emp – Extracellular matrix protein-binding protein emp in Staphylococcus aureus [Q2FIK4]

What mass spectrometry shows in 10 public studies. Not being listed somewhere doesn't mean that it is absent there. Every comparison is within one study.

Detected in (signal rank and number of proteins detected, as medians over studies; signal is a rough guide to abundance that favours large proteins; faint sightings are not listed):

kidney abscess (Mus musculus with Staphylococcus aureus) — rank 200 of 2100 (1 study)
abscess interface (Mus musculus with Staphylococcus aureus) — rank 840 of 2200 (1 study)
cultured cells — rank 910 of 1600 (3 studies, 750 to 960)

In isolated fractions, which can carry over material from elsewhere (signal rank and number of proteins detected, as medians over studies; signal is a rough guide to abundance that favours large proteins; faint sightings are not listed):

cultured cells, cell surface — rank 69 of 750 (1 study)
cultured cells, culture medium — rank 88 of 950 (2 studies, 69 to 110)

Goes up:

Staphylococcus aureus NCTC8325 cultures in Mueller-Hinton broth | stationary phase vs exponential phase | 4.9-fold (n=4)
culture supernatant of Staphylococcus aureus NCTC 8325 cells | sorafenib (1.5 µM) vs DMSO | 3.4-fold (n=4)
Staphylococcus aureus NCTC 8325 cultures in stationary growth phase | 3.13 µM I16 vs DMSO, stationary phase | 4.9-fold (n=3)
cells of Staphylococcus aureus USA300 LAC grown in TSB | 6 h vs 3 h of growth | 7.4-fold (n=4)
cells of Staphylococcus aureus USA300 LAC grown in TSB | 16 h vs 3 h of growth | 18-fold (n=4)
Staphylococcus aureus JE2 (MRSA) cultures grown on agar | growth on bovine serum vs growth on BHI | 2-fold (n=5)

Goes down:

Staphylococcus aureus NCTC 8325 cells grown in B medium | sorafenib-resistant isolate (1st) vs wild type | 7.6-fold (n=4)
Staphylococcus aureus NCTC 8325 cells grown in B medium | sorafenib-resistant isolate (2nd) vs wild type | 9-fold (n=4)
Staphylococcus aureus NCTC 8325 cells grown in B medium | sorafenib-resistant isolate (3rd) vs wild type | 6.6-fold (n=4)
Staphylococcus aureus USA300 JE2 transposon mutants grown overnight in Todd Hewitt broth | Stk1 (pknB) disruption vs control sdrE disruption | 2-fold (n=4)
secreted proteins (TCA-precipitated culture supernatant) of Staphylococcus aureus USA300 LAC grown in TSB for 15 h | xdrA mutant vs wild type, stationary phase (15 h) | 1.8-fold (n=3)
culture supernatant (secretome) of methicillin-resistant Staphylococcus aureus MRSA-1369 grown in chemically defined medium | SS1045B (0.5 uM, 18 h) vs DMSO vehicle | 2.7-fold (n=3)
Staphylococcus aureus JE2 (MRSA) cultures grown on agar | growth in milk vs growth on bovine serum | 1.9-fold (n=5)

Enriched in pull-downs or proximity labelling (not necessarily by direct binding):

probe-labelled Staphylococcus aureus USA300 cells, avidin pull-down | probe Cl-PM-P1 10 µM vs DMSO | 2.9-fold (n=4)

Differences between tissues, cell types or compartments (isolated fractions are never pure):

Mus musculus | abscess vs cortex, 4 days post infection | quantified only in Abscess 4 dpi (n=3)